# CTHT_0060290 (40S ribosomal protein S11-like protein), Chaetomium thermophilum

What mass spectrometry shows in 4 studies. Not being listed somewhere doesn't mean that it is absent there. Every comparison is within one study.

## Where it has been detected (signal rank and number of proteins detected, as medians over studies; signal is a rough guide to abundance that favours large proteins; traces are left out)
cultured cells	no. 140 of 5000 (1 study)
mycelium	no. 1100 of 3700 (1 study)

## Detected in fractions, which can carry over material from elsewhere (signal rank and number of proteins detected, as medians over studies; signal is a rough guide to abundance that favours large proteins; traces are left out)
cultured cells, high-molecular-weight SEC fractions	no. 35 of 3000 (1 study)

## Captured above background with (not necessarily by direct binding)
IgG-Sepharose TAP pull-outs from mycelium of Chaetomium thermophilum | Naa15 pull-down vs untagged wild-type control | 3.4× (n=3)